**Caenorhabditis elegans AP-3 complex subunit delta (apd-3)**

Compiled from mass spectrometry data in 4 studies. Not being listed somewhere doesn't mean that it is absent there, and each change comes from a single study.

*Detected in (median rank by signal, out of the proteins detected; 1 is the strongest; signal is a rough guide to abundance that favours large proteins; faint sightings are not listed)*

• whole organism — #1900 of 5300 (1 study)
• whole animal — #3400 of 6000 (1 study)
• young adult — #3300 of 5400 (1 study)

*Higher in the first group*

• whole Caenorhabditis elegans worms | ufd-3 mutant vs wild type | 1.9× (n=3)

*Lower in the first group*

• insoluble fraction of lysate from non-synchronized hsp-17 deletion Caenorhabditis elegans heated at 37 °C | added Sip1 vs no added chaperone | 2× (n=4)